Pyrococcus furiosus hypothetical protein PF1932 (PF1932)

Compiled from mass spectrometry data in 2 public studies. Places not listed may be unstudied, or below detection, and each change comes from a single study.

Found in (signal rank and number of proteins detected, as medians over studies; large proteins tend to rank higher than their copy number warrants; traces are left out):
- cultured cells | rank 54 of 780 (2 studies, 19 to 88)

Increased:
- severe heat shock (1 h) vs control — Pyrococcus furiosus DSM 3638 cells — 1.7x (n=2)
- severe heat shock (2 h) vs control — Pyrococcus furiosus DSM 3638 cells — 2x (n=2)
- severe heat shock (3 h) vs control — Pyrococcus furiosus DSM 3638 cells — 2.3x (n=2)